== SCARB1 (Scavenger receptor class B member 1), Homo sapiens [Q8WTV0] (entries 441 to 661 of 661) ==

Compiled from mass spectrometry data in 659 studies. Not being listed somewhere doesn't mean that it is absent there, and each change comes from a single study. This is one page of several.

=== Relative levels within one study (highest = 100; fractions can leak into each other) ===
* fractions of HEK293T cells: REEP5-positive ER membrane vesicles 100, microsomes 29, whole 17
* fractions of HEK293T cells: SEC61b-positive ER membrane vesicles 100, microsomes 56, whole 30

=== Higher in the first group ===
* human 1BR3-hTERT immortalized fibroblasts | 6 Gy irradiation (48 h) vs untreated, in PBRM1 knockout cells | 2.2x (n=2)
* migrasomes purified from human 786-O renal carcinoma cells | ITM2B knockdown vs control | 1.5x (n=3)
* human A549 lung carcinoma cells | cisplatin vs dimethylformamide vehicle | 2.2x (n=5)
* adrenal gland tissue from children | adrenocortical tumour vs normal adrenal tissue | 3.3x (n=32)
* primary B cells isolated from human peripheral blood and cultured | EBV infection (2 days) vs uninfected | 1.8x (n=3)
* primary B cells isolated from human peripheral blood and cultured | EBV infection (4 days) vs uninfected | 3.2x (n=3)
* primary B cells isolated from human peripheral blood and cultured | EBV infection (7 days) vs uninfected | 5.1x (n=3)
* primary B cells isolated from human peripheral blood and cultured | EBV infection (14 days) vs uninfected | 5.9x (n=3)
* primary B cells isolated from human peripheral blood and cultured | EBV infection (28 days) vs uninfected | 7.9x (n=3)
* human Calu-3 lung adenocarcinoma cells | ancestral SARS-CoV-2 (7 days) vs not infected | 1.3x (n=3)
* human Calu-3 lung adenocarcinoma cells | alpha variant SARS-CoV-2 (7 days) vs not infected | 1.6x (n=3)
* differentiated epithelial cells of human colon organoids grown in vitro vs stem cells of human colon organoids grown in vitro | differentiated cells vs stem cells | 2x (n=3)
* cultured human cells (FamB set) | Torin plus ATR inhibitor vs Torin alone | 1.3x (n=4)
* cultured human cells | STM METTL3 inhibitor vs DMSO | 1.8x (n=4)
* normal human dermal fibroblasts cultured in vitro | conversion into adipocyte-like cells vs non-converted fibroblasts | 14x (n=6)
* adipocytes differentiated in culture from stromal vascular fraction cells of human subcutaneous adipose tissue | rosiglitazone vs solvent control | 5.4x (n=7)
* human Hap1 cells | chloroquine vs untreated | 2.4x (n=2)
* human Hap1 cells | chloroquine vs untreated, both DDI2 knockout | 1.6x (n=2)
* human HCC827 lung adenocarcinoma cells | gefitinib-resistant HCC827/GR vs parental HCC827 | 3.3x (n=3)
* human HCT116 colorectal carcinoma cells | Melissa officinalis extract (375 µg/ml, 48 h) vs vehicle control | 1.4x (n=3)
* human HCT116 colorectal cancer cells | BRG1 knockout after 8 months vs early time point | 1.6x (n=2)
* human HEK293 cells | alternative oxidase expression vs none, in COX6B1 knockout cells | 3.8x (n=3, technical repeats)
* human HEK293 cells | AOX expression in COX6B1 knockout vs COX6B1 knockout | 1.6x (n=3)
* human HEK293T cells | MG132 vs DMSO in complete medium | 1.9x (n=4)
* human HEK293T cells | MG132 vs DMSO in cysteine-free medium | 2.1x (n=4)
* human induced pluripotent stem cells undergoing hepatogenic differentiation | day 12 of HC3X differentiation vs day 0 undifferentiated | 4.2x (n=4)
* human induced pluripotent stem cells undergoing hepatogenic differentiation | day 20 of HC3X differentiation vs day 0 undifferentiated | 3.9x (n=4)
* human HFF-1 foreskin fibroblasts | HCMV infection (72 h) vs mock, in wild-type cells | 1.8x (n=4)
* human HFF-1 foreskin fibroblasts | HCMV infection (72 h) vs mock, in ZAP knockout cells | 1.6x (n=4)
* human HT29 colorectal cancer cells | PHD2 and GSTP1 double knockout vs control | 1.6x (n=3)
* proliferative early-passage human IMR90 lung fibroblasts | serum starvation (0.01% FBS, 1 day) vs complete medium | 1.7x (n=3)
* induced hepatocytes differentiated from human iPSCs in culture vs human induced pluripotent stem cells | induced hepatocytes vs iPSCs, both control | 7.5x (n=5)
* human induced pluripotent stem cells 201B7 vs human dermal fibroblasts HDF1388 in culture | iPSC 201B7 vs parental dermal fibroblasts | 1.8x (n=3)
* macrophages differentiated from human induced pluripotent stem cells | IL-4 (48 h) vs untreated | 1.6x (n=3)
* human Ff-I01 iPSCs differentiated into hepatocyte-like cells in 2D culture | day 4 of differentiation vs day 0 iPSCs | 1.6x (n=2)
* human Ff-I01 iPSCs differentiated into hepatocyte-like cells in 2D culture | day 7 of differentiation vs day 0 iPSCs | 1.5x (n=3)
* human Ff-I01 iPSCs differentiated into hepatocyte-like cells in 2D culture | day 9 of differentiation vs day 0 iPSCs | 1.6x (n=3)
* human Ff-I01 iPSCs differentiated into hepatocyte-like cells in 2D culture | day 11 of differentiation vs day 0 iPSCs | 4x (n=3); this study has 3 more such comparisons
* human jejunal enteroids derived from adult stem cells | basal-out suspension culture vs Matrigel culture, both in differentiation medium for 6 days | 2.3x (n=4)
* human jejunal enteroids derived from adult stem cells | apical-out suspension culture vs Matrigel culture, both in differentiation medium for 6 days | 4.7x (n=4)
* human K562 leukemia cells | CDS2 knockout vs control sgRNA | 2.3x (n=4)
* human K562 chronic myeloid leukemia cells and their imatinib-resistant derivative ImR | imatinib-resistant ImR vs parental K562, both drug-free | 1.6x (n=4)
* fresh-frozen tumour tissue from patients with liver or bile duct cancers | hepatocellular carcinoma vs intrahepatic cholangiocarcinoma on normal liver | 7x (n=6)
* human MCF-7 breast cancer cells | Melbourne Medium vs conventional DMEM, both in 2D culture | 1.9x (n=4)
* human MDA-MB-231 breast cancer cells | palbociclib (7 days) vs DMSO, in serum-containing medium | 2.1x (n=2)
* human MDA-MB-231 breast cancer cells | palbociclib (7 days) vs DMSO, serum-free medium for the last 24 h | 2.7x (n=3)
* human MP41 uveal melanoma cells expressing Cas9 with a doxycycline-inducible CDS2 sgRNA | doxycycline-induced CDS2 knockout vs DMSO vehicle | 1.5x (n=3)
* human NCI-H2030 lung cancer cells | CDS2 knockout vs control sgRNA | 1.7x (n=4)
* human OMM2.5 uveal melanoma cells expressing Cas9 with a doxycycline-inducible CDS2 sgRNA | doxycycline-induced CDS2 knockout vs DMSO vehicle | 2.7x (n=3)
* human PANC-1 pancreatic cancer cells | RMC-7977 (24 h) vs DMSO | 1.9x (n=3)
* human PANC-1 pancreatic cancer cells | RMC-7977 (168 h) vs DMSO | 13x (n=3)
* human pancreatic ductal adenocarcinoma cells | JWJ-01-306 (3 days) vs DMSO | 1.5x (n=3)
* human pancreatic ductal adenocarcinoma cells | sotorasib plus JWJ-01-306 vs sotorasib alone (3 days) | 2x (n=3)
* human PaTu-8988T pancreatic cancer cells | 5 uM brequinar (24 h) vs DMSO | 1.4x (n=3)
* human PC-3 prostate cancer cells | long-term zinc treatment vs untreated | quantified only in PC-3 zinc (n=3)
* laser-microdissected cells from formalin-fixed prostate tissue of a patient with signet ring cell carcinoma | signet ring carcinoma cells vs non-cancerous epithelial cells | 4x (n=3)
* human RPE1 cells arrested in G1 with palbociclib | enlarged cells vs contact-inhibited cells, both in palbociclib for 6 days | 1.7x (n=3)
* human SH-SY5Y neuroblastoma cells | differentiation for 10 days vs undifferentiated, wild type | 2.4x (n=3)
* human SK-MEL-2 melanoma cells | CDS2 knockout vs control sgRNA | 2.1x (n=4)
* human SKOV3-IP1 ovarian cancer cells | 500 nM decitabine vs untreated | 2.7x (n=3)
* human SW1222 colorectal cancer cells | hypoxia vs normoxia, both at pH 7.4 | 1.7x (n=3)
* intact dorsal forebrain-enriched telencephalic organoids grown from human H9 embryonic stem cells | day 60 vs day 40 | 1.3x (n=3)
* small extracellular vesicles from human triple-negative breast cancer cells | chloroquine vs untreated | 1.4x (n=3)
* human U-2 OS osteosarcoma cells | CPSF6 knockdown vs non-silencing control, both at 37 °C | 1.6x (n=4)
* human UM-Chor1 chordoma cells expressing Cas9 | TBXT-inhibiting DARPin D4 vs control DARPin E3_5, both with non-targeting sgRNA | 2.1x (n=3)
* human UM-Chor1 chordoma cells expressing Cas9 | TBXT-inhibiting DARPin D4 vs control DARPin E3_5, both with IGFBP3 knockout | 1.7x (n=3)

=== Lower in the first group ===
* human A375 melanoma cells | riboflavin-deficient vs 1 µM riboflavin medium, 144 h | 2.9x (n=5)
* human A549 cells | NS1 G184R vs NS1 G184 virus (F103/M106 background) | 1.9x (n=6)
* human A549 cells | influenza A virus infection (18 h) vs mock | 1.6x (n=3)
* extracellular vesicles isolated from human amniotic fluid | term vs second trimester gestation | 65x (n=6)
* human ASC/TERT1 adipose-derived mesenchymal stem cells carrying an empty vector | osteogenic induction for 14 days vs growth medium (day 0), mock control cells | 2.4x (n=3)
* surgically resected breast tissue from patients with triple-negative breast cancer | triple-negative breast tumor vs matched adjacent non-tumor tissue | 1.8x (n=9)
* human BT-549 breast cancer cells vs human MCF-10A breast epithelial cells | BT-549 triple-negative breast cancer cells vs non-tumorigenic MCF-10A cells | 3.7x (n=9)
* human Calu-3 cells | SARS-CoV-2 infection (24 h) vs mock | 1.4x (n=3)
* embryoid bodies differentiated from human hi12 iPSCs vs human hi12 induced pluripotent stem cells | embryoid bodies vs iPSCs | 1.5x (n=3)
* embryoid bodies differentiated from human HS980 embryonic stem cells vs human HS980 embryonic stem cells | embryoid body differentiation vs undifferentiated stem cells | 1.6x (n=3)
* FACS-sorted erythroid cells from in vitro differentiation of human CD34+ hematopoietic stem and progenitor cells | polychromatophilic stage vs late basophilic stage | 1.6x (n=4)
* human HEK293 cells | COX6B1 knockout vs wild type | 2.3x (n=3)
* human HEK293 cells | ATP5F1B knockout vs wild type | 2.2x (n=3)
* human HEK293 cells | SDHA knockout vs control | 2x (n=3)
* human HEK cells with inducible His-tagged SPG7 | doxycycline-induced SPG7 E409Q vs uninduced (DMSO) | 1.7x (n=5)
* human HEK293T cells | chronic heat stress 39 °C for 4 days vs 37 °C, Hsp90α knockout | 1.9x (n=3)
* human HEK293T cells | chronic heat stress 39 °C for 4 days vs 37 °C, Hsp90β knockout | 1.7x (n=3)
* human embryonic stem cell-derived skeletal muscle myotubes (GENEA016 line) differentiated in culture | follistatin vs untreated | 1.6x (n=3)
* human HL-60 acute myeloid leukemia cells | venetoclax-azacitidine resistant subline vs parental | 2.5x (n=4)
* human HL-60 clone 15 cells | sodium butyrate (0.5 mM, 5 days) vs undifferentiated | 4.4x (n=4)
* human HL-60 clone 15 cells | sodium butyrate plus IL-5 (5 days) vs undifferentiated | 2.5x (n=4)
* H9 human embryonic stem cells differentiating into induced neurons by NGN2 induction | day 1 vs day 0 of neuronal differentiation | 1.4x (n=2)
* H9 human embryonic stem cells differentiating into induced neurons by NGN2 induction | day 6 vs day 0 of neuronal differentiation | 1.4x (n=2)
* H9 human embryonic stem cells differentiating into induced neurons by NGN2 induction | day 8 vs day 0 of neuronal differentiation | 2x (n=2)
* H9 human embryonic stem cells differentiating into induced neurons by NGN2 induction | day 10 vs day 0 of neuronal differentiation | 2.2x (n=2)
* H9 human embryonic stem cells differentiating into induced neurons by NGN2 induction | day 12 vs day 0 of neuronal differentiation | 2.8x (n=2)
* human iPSC-derived cells carrying doxycycline-inducible NGN2, cultured feeder-free | day 7 of neuronal induction vs undifferentiated iPSCs | 2.4x (n=3)
* human iPSC-derived endothelial cells vs human induced pluripotent stem cells | iPSC-derived endothelial cells (day 21) vs undifferentiated iPSCs | 5.3x (n=3)
* human induced pluripotent stem cells differentiated into keratinocytes in culture | day 17 of differentiation vs day 0 | 1.8x (n=5)
* macrophages differentiated from human induced pluripotent stem cells | IFNγ plus LPS (48 h) vs untreated | 1.8x (n=3)
* macrophages differentiated from human induced pluripotent stem cells | IFNγ plus LPS vs IL-4 (48 h) | 2.9x (n=3)
* human NGN3-inducible iPSC-derived neurons (NGN3m line) differentiated in culture | day 5 vs day 3 of doxycycline-induced NGN3 differentiation | quantified only in Day 3 (n=3)
* human JMSU1 bladder cancer cells | erdafitinib-resistant vs parental | 1.6x (n=3)
* human K029A melanoma cells | chronic BRAF-inhibitor resistant vs parental, both DMSO-treated | 4.9x (n=3)
* human K562 cells with SNORD127 gene inactivated | PMA vs untreated, in SNORD127-inactivated cells | 2.9x (n=3)
* human K562 cells with SNORD91A gene inactivated | PMA vs untreated, in SNORD91A-inactivated cells | quantified only in SNORD91A KO untreated (n=4)
* formalin-fixed paraffin-embedded liver tissue from patients with hepatocellular carcinoma | lymphocyte-rich hepatocellular carcinoma vs adjacent normal tissue | 1.9x (n=13)
* human LM3 hepatocellular carcinoma cells | MALAT1 knockdown vs negative control | 1.7x (n=3)
* human LNCaP prostate cancer cells vs human RWPE-1 benign prostate epithelial cells | LNCaP prostate cancer cells vs benign RWPE-1 cells, both in MEM | 2x (n=3)
* human LNCaP cells grown in charcoal-stripped serum medium | 10 nM R1881 vs ethanol vehicle | 1.6x (n=3)
* human LNCaP cells | compound T (48 h) vs DMSO | 1.7x (n=3)
* membrane proteins from human lung adenocarcinoma cell lines | CL1-5 cell line vs CL1-0 cell line | 7.3x (n=3)
* human MCF10A cells | TGF-β1 (10 days) vs untreated | 1.5x (n=2)
* human MCF7 breast cancer cells | STARD7 shRNA knockdown vs control shRNA | 3.3x (n=3)
* human MCF7 breast cancer cells | long-term estrogen-deprived (LTED) vs parental, both serum-starved and unstimulated | 1.6x (n=3)
* human MCF7 breast cancer cells | long-term estrogen-deprived (LTED) cells in their own estrogen-free medium vs parental cells in normal medium | 2.1x (n=3)
* human MCF7 breast cancer cells | long-term estrogen deprivation vs parental regular medium | 2.3x (n=3)
* human MD55A3 melanoma cells | IFNγ (250 U/ml, 48 h) vs untreated | quantified only in Untreated (n=2)
* human MDA-MB-231 breast cancer cells vs human MCF-10A breast epithelial cells | MDA-MB-231 triple-negative breast cancer cells vs non-tumorigenic MCF-10A cells | 11x (n=9)
* human MOLM-14 acute myeloid leukemia cells | 100 nM crenolanib vs DMSO control | 2.2x (n=3)
* human MOLM-14 acute myeloid leukemia cells | crenolanib plus HPI-1 combination vs DMSO control | 1.3x (n=3)
* extracellular vesicles secreted by human MOLM-14 acute myeloid leukemia cells | 100 nM crenolanib vs DMSO control | 2.8x (n=3)
* extracellular vesicles secreted by human MOLM-14 acute myeloid leukemia cells | 10 nM crenolanib plus 50 nM HPI-1 vs DMSO control | 2.3x (n=3)
* surface proteins of human monocyte-derived macrophages differentiated in culture from CD14+ blood monocytes | interferon gamma (M1 polarisation) vs M-CSF-only control | 1.9x (n=2)
* surface proteins of human monocyte-derived macrophages differentiated in culture from CD14+ blood monocytes | interleukin-4 (M2a polarisation) vs M-CSF-only control | 2.7x (n=2)
* in vitro polarized macrophages derived from blood monocytes of healthy donors | M1 polarization (LPS + IFN-gamma) vs M2 polarization (IL-4 + IL-13) | 39x (n=3)
* human NCI-H1944 lung adenocarcinoma cells | IFN-γ (48 h) vs no IFN-γ, both with negative control siRNA | 1.3x (n=3)
* human PC3 prostate cancer cells vs human RWPE-1 benign prostate epithelial cells | PC3 prostate cancer cells vs benign RWPE-1 cells, both in MEM | 3.6x (n=3)
* human RC-K8 lymphoma cell clones | ZNF217 knockout vs wild type | 1.8x (n=4)
* human RD embryonal rhabdomyosarcoma cells | STAU1 knockdown vs control | 3x (n=3)
* human ReNcell neural stem cells differentiated into neurons | day 8 vs day 0 of neuronal induction, 2D culture | 1.7x (n=2)
* human ReNcell neural stem cells differentiated into neurons | day 18 vs day 0 of neuronal induction, 2D culture | 1.4x (n=2)
* human ReNcell neural stem cells differentiated into neurons | day 3 vs day 0 of neuronal induction, 3D culture | 1.3x (n=2)
* human ReNcell neural stem cells differentiated into neurons | day 8 vs day 0 of neuronal induction, 3D culture | 1.4x (n=2)
* human induced pluripotent stem cell-derived retinal pigment epithelium monolayers | 12 h after enzymatic dissociation vs undissociated monolayer | 1.3x (n=3)
* human RPE1 cells arrested in G1 with palbociclib | palbociclib 6 days vs 2 days | 1.4x (n=3)
* human RWPE-1 benign prostate epithelial cells | KSFM vs MEM culture medium in RWPE-1 cells | 3x (n=3)
* human SEM B-cell acute lymphoblastic leukemia cells carrying an auxin-inducible degron on CTCF | CTCF degradation by IAA (12 h) vs untreated | 1.3x (n=3)
* human SEM B-cell acute lymphoblastic leukemia cells carrying an auxin-inducible degron on CTCF | CTCF degradation by IAA (24 h) vs untreated | 1.5x (n=3)
* human SEM B-cell acute lymphoblastic leukemia cells carrying an auxin-inducible degron on CTCF | CTCF degradation by IAA (48 h) vs untreated | 1.5x (n=3)
* human SH-SY5Y neuroblastoma cells | retinoic acid then retinoic acid plus TPA in 3% FBS for 6 days vs undifferentiated | 1.6x (n=3)
* human pluripotent stem cells differentiating into cerebral organoids | 4 days vs 0 min of differentiation | 1.5x (n=4)
* human SW1222 colorectal cancer cells | acidic pH 6.4 vs pH 7.4, both in hypoxia | 1.5x (n=3)
* human T47D breast cancer cells | FGF10 for 72 h vs untreated, wild type | 2x (n=3)
* human naive pluripotent stem cells differentiated in 2D culture toward trophectoderm | 2% DMSO vs N2B27 medium without DMSO | 2x
* human U1 promonocytic cells latently infected with HIV-1 | prostratin vs untreated | 1.4x (n=3)
* human U1 promonocytic cells latently infected with HIV-1 | DON vs untreated | 1.3x (n=3)
* human U1 promonocytic cells latently infected with HIV-1 | DON plus prostratin vs untreated | 1.3x (n=3)
* human U251 glioblastoma cells under continuous temozolomide treatment | temozolomide for 3 days vs untreated | 1.9x (n=5)
* human U251 glioblastoma cells under continuous temozolomide treatment | temozolomide for 6 days vs untreated | 1.9x (n=5)
* human U251 glioblastoma cells under continuous temozolomide treatment | temozolomide for 10 days vs untreated | 1.8x (n=5)
* human U251 glioblastoma cells under continuous temozolomide treatment | temozolomide for 13 days vs untreated | 1.6x (n=5)
* human U937 promonocytic cells | prostratin vs untreated | 1.3x (n=3)

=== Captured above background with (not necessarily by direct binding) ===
* anti-HA pull-downs from human A549 cells expressing HA-tagged viral proteins | HA-SARS-CoV-2 ORF3 pull-down vs control pull-down | quantified only in SARS2 ORF3 (n=4)
* streptavidin pull-downs of biotinylated proteins from CD9-knockout human A549 lung epithelial cells | CD9-TurboID vs cytosolic TurboID, 30 min biotin | quantified only in CD9 uninfected 30 min (n=3)
* streptavidin pull-downs of biotinylated proteins from CD9-knockout human A549 lung epithelial cells | CD9-TurboID vs cytosolic TurboID, 60 min biotin | quantified only in CD9 uninfected 60 min (n=3)
* streptavidin pull-downs of biotinylated proteins from CD9-knockout human A549 lung epithelial cells | CD9-TurboID vs cytosolic TurboID, 240 min biotin | quantified only in CD9 uninfected 240 min (n=3)
* streptavidin pull-downs of surface proximity-biotinylated proteins from human BLM melanoma cells | anti-PD-L1 proximity biotinylation pull-down vs IgG1 isotype control | 4.5x (n=3)
* anti-FLAG pull-downs from human cells expressing FLAG-tagged constructs | RP11-433J24.5 microprotein pull-down vs FLAG control | quantified only in RP11-433J24.5 bait (n=3)
* streptavidin pull-downs from human cells expressing MyrPalm-BirA* vs streptavidin pull-downs from human cells expressing BirA* | MyrPalm-BirA* with biotin vs non-targeted BirA* | quantified only in MyrPalm plus biotin (n=3)
* streptavidin pull-downs from sucrose-gradient fractions of human cells expressing MyrPalm-BirA* | biotin vs no biotin in MyrPalm-BirA* cells | quantified only in MyrPalm plus biotin (n=3)
* streptavidin pull-downs from sucrose-gradient fractions of human cells expressing MyrPalm-BirA* vs streptavidin pull-downs from sucrose-gradient fractions of human cells expressing BirA* | MyrPalm-BirA* with biotin vs non-targeted BirA* | quantified only in MyrPalm plus biotin (n=2)
* avidin pull-downs from cultured human epithelial cells surface-labelled on ice | furan-biotin BF6 with NBS oxidation vs DMSO only | quantified only in BF6 + NBS (n=3)
* neutravidin pull-downs of clicked probe-labeled proteins from human epithelial cancer cells | x-alk-IAA probe with UV vs DMSO vehicle | quantified only in x-alk-IAA UV (n=4)
* neutravidin pull-downs of clicked probe-labeled proteins from human epithelial cancer cells | x-alk-IAA probe with UV vs without UV | quantified only in x-alk-IAA UV (n=4)
* anti-FLAG pull-downs from human HaCaT keratinocytes expressing FLAG-tagged dengue virus envelope protein | wild-type envelope pull-down vs control pull-down | quantified only in HaCaT WT E (n=3)
* anti-FLAG pull-downs from human HaCaT keratinocytes expressing FLAG-tagged dengue virus envelope protein | E273T envelope pull-down vs control pull-down | quantified only in HaCaT E273T (n=3)
* BirA*-FLAG bait BioID streptavidin pull-downs from human Flp-In T-REx 293 cells | Kir2.1 wild-type BioID vs transmembrane control BioID | 8.2x (n=3)
* BirA*-FLAG bait BioID streptavidin pull-downs from human Flp-In T-REx 293 cells | Kir2.1 Δ314-315 mutant BioID vs transmembrane control BioID | 3x (n=3)
* streptavidin pull-downs of biotinylated proteins from human HEK293 cells | TurboID-CFTR WT pull-down vs non-transfected cells | quantified only in TurboID-CFTR WT (n=4)
* streptavidin pull-downs of miniTurbo proximity labelling in human Flp-In T-REx 293 cells | LYN-miniTurbo pull-down vs GFP-miniTurbo, both DMSO | 9.1x (n=3)
* probe-labelling pull-downs from human HEK293 MSR cells | 1 uM Rabazi probe vs 1 uM rabeprazole without azide | 2.2x (n=3)
* probe-labelling pull-downs from human HEK293 MSR cells | 10 uM Rabazi probe vs 10 uM rabeprazole without azide | 12x (n=3)
* lysosome immunoprecipitations from human 293T cells expressing tagged TMEM192 | TMEM192-3xHA vs TMEM192-2xFLAG IP, in parental cells | quantified only in PAR HA LysoIP (n=4)
* lysosome immunoprecipitations from human 293T cells expressing tagged TMEM192 | TMEM192-3xHA vs TMEM192-2xFLAG IP, in TECPR2 mutant cells | 4.6x (n=4)
* cell surface of human 293T cells | biotinylated glycoproteins vs non-biotinylated background, parental cells | 200x (n=4)
* cell surface of human 293T cells | biotinylated glycoproteins vs non-biotinylated background, TECPR2 mutant cells | 450x (n=4)
* probe-labelled, click-enriched proteins from human HEK293T cells overexpressing ZDHHC15 | ZDHHC15(Y184G) vs wild-type ZDHHC15, both labelled with 20-cPr probe | 3.2x (n=4)
* acyl-biotin exchange pull-downs from human HEK293T cells | with hydroxylamine vs without hydroxylamine | 13x (n=2)
* click chemistry streptavidin pull-downs (hydroxylamine eluted) from human HEK293T cells | alk-16 labelling vs DMSO, both hydroxylamine eluted | quantified only in alk-16 (n=3)
* streptavidin pull-downs of APEX2-biotinylated proteins from human HEK293T cells | lysosomal APEX2 (LAMP1) vs cytosolic APEX2 (NES) | 18x (n=3)
* streptavidin pull-downs of APEX2-biotinylated proteins from human HEK293T cells | late endosome/lysosome APEX2 (LAMTOR1) vs cytosolic APEX2 (NES) | 12x (n=3)
* anti-FLAG pull-downs from human HEK293T cells co-expressing PLD3 and FICD | PLD3-FLAG pull-down vs untagged PLD3 control | quantified only in PLD3-FLAG bait (n=3)
* probe-labelled protein enrichments from human HEK293T cells | N3pSof probe (200 µM) vs DMSO | 3x (n=4)
* probe-labelled protein enrichments from human HEK293T cells | proN6pA probe (100 µM) vs DMSO | 3.1x (n=4)
* streptavidin pull-downs of cell-surface proximity-labelled human MEL562 melanoma cells | TLR7 probe vs IgG control | 12x (n=3)
* streptavidin pull-downs of newly synthesized extracellular matrix proteins from human NCI-H358 lung carcinoma cell tumoroids | Ac4GalNAz-labelled pull-down vs vehicle (DMSO) pull-down | 2.3x (n=4)
* streptavidin pull-downs from human cells with doxycycline-induced NRAS Q61R expression after 14 days of senescence induction | 673A-Ald probe pull-down vs DMSO no-probe control | quantified only in 673A-Ald probe (n=4)
* streptavidin pull-downs from human cells with doxycycline-induced NRAS Q61R expression after 14 days of senescence induction | 673A-MA probe pull-down vs DMSO no-probe control | quantified only in 673A-MA probe (n=4)
* probe-labelled, click-enriched proteins from human PANC-1 cells overexpressing ZDHHC20 | ZDHHC20(Y181G) vs wild-type ZDHHC20, both labelled with 18-Bz probe | 2.9x (n=4)
* streptavidin pull-downs from patient-derived glioblastoma culture U3047MG | endocytosed biotinylated capture vs control capture, hypoxia | quantified only in Endocytosed hypoxia (n=3)
* streptavidin pull-downs from patient-derived glioblastoma culture U3017MG | endocytosed biotinylated capture vs control capture, hypoxia | quantified only in Endocytosed hypoxia (n=3)
* NeutrAvidin pull-downs from polarized human T84 cell monolayers on transwell inserts | basolateral biotinylated pull-down vs non-biotinylated background | 7.2x (n=4)

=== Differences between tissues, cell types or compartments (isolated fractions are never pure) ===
* Homo sapiens A549 cells | late vs early endosomes, infected without amphotericin B | 9.2x higher (n=3)
* Homo sapiens | primary adipocytes vs stromal vascular fraction | 1.7x lower (n=7)
* Homo sapiens cardiac progenitor cells extracellular vesicles | P1 subpopulation vs unfractionated bulk sEVs | 1.8x higher (n=4)
* small extracellular vesicles from human cardiac progenitor cell cultures, SEC-separated | P1 vs P2 subpopulation | 1.6x higher (n=4)
* cortical brain tissue of healthy adult humans | isolated cerebral vessels vs bulk cortical tissue | 16x higher (n=4)
* Homo sapiens | cultured fibroblasts vs cultured keratinocytes | 10x lower (n=5)
* conditioned medium of human DiFi colorectal cancer cells | exomeres vs extracellular vesicle pellet, 2D culture | quantified only in EV pellet 2D (n=3)
* conditioned medium of human DiFi colorectal cancer cells | supermeres vs extracellular vesicle pellet, 2D culture | quantified only in EV pellet 2D (n=3)
* conditioned medium of human DiFi colorectal cancer cells grown in a 3D hollow-fiber bioreactor | non-vesicular fraction vs small EVs | quantified only in Small EVs (n=4)
* Homo sapiens plasma membrane | HBMEC/ciB vs hCMEC/D3 plasma membrane | 2.6x lower (n=3)
* human HEK293T cells expressing cleavable epitope-tagged SEC61b | microsomes vs cell lysate | 1.7x higher (n=3)
* Homo sapiens | hepatic stellate cells vs hepatocytes | 7.3x lower (n=3)
* Homo sapiens | HepG2 cells vs PH5CH hepatocytes | 2.1x higher (n=3)
* Homo sapiens | HLE cells vs PH5CH hepatocytes | 9.9x lower (n=3)
* Homo sapiens | HT-29 cells vs iPSCs | 2.3x higher (n=3)
* Homo sapiens | Huh-7 Lunet hepatoma cells vs HEK293 cells | 6.2x higher (n=4)
* Homo sapiens | HUVECs vs iPSCs | 2.4x lower (n=3)
* extracellular vesicles from conditioned medium of human Jurkat cells | 30,000 g pellet vs 10,000 g pellet | 2x higher (n=3)
* extracellular vesicles from conditioned medium of human Jurkat cells | 100,000 g pellet vs 10,000 g pellet | 2.6x higher (n=3)
* Homo sapiens | KURAMOCHI vs CAOV3 cells | 7.7x lower (n=6)
* Homo sapiens | liver sinusoidal endothelial cells vs hepatocytes | 4.1x lower (n=3)
* Homo sapiens extracellular vesicles | MDA-MB-231 exosomes vs MCF7 exosomes | 4.8x lower (n=4)
* Homo sapiens extracellular vesicles | MDA-MB-453 exosomes vs MCF7 exosomes | 5.8x lower (n=4)
* Homo sapiens | PC3 vs 22RV1 cells, both vehicle controls in full medium | 3x lower (n=2)
* Homo sapiens | RKO cells vs iPSCs | 2.5x higher (n=3)
* human SW480 colorectal cancer cells | small extracellular vesicles vs cell lysate | quantified only in SW480 sEV (n=3)
* human SW480 colorectal cancer cells | large extracellular vesicles vs cell lysate | quantified only in SW480 lEV (n=3)
* human SW620 colorectal cancer cells | small extracellular vesicles vs cell lysate | quantified only in SW620 sEV (n=3)
* human SW620 colorectal cancer cells | large extracellular vesicles vs cell lysate | quantified only in SW620 lEV (n=3)
* Homo sapiens trophectoderm stem cells | extracellular vesicles vs whole cell lysate | 5.3x higher (n=6)